**ST13 Hsp70 interacting protein (ST13), Canis lupus**

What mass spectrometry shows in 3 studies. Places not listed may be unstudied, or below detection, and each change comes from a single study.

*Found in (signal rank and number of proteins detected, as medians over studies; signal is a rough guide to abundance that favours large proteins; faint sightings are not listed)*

  SI-6 cells (Canis lupus familiaris with Influenza A virus) [no. 170 of 1300 (1 study)]
  MDCK cells (Canis lupus familiaris with Influenza A virus) [no. 200 of 1300 (1 study)]

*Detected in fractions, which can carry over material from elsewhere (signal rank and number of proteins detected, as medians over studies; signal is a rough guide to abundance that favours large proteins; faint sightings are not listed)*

  cerebrospinal fluid, SEC fraction 4 [no. 100 of 1100 (1 study)]
  cerebrospinal fluid, extracellular vesicles [no. 230 of 1300 (1 study)]

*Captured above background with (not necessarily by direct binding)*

  Pals1-APEX2-EGFP with H2O2 (0 min) vs no-peroxide control [streptavidin pull-downs of APEX2 proximity-labelled proteins from MDCK-II cells]: 5.1× (n=3)

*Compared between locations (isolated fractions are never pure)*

  SEC fraction 3 (EV-enriched) vs intact CSF [pooled cerebrospinal fluid from dogs]: 18× higher (n=3)